# LPU83_0493 – Putative conserved protein, Rhizobium favelukesii

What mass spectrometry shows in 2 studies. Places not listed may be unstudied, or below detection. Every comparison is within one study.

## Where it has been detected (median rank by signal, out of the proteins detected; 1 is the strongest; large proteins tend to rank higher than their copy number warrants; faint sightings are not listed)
• cultured cells [no. 440 of 3300 (1 study)]

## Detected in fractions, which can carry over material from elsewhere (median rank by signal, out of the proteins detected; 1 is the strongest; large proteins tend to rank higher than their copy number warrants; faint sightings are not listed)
• cultured cells, culture medium [no. 65 of 1000 (1 study)]
• cultured cells, cytosol [no. 490 of 1800 (1 study)]
• cultured cells, membranes [no. 740 of 2800 (1 study)]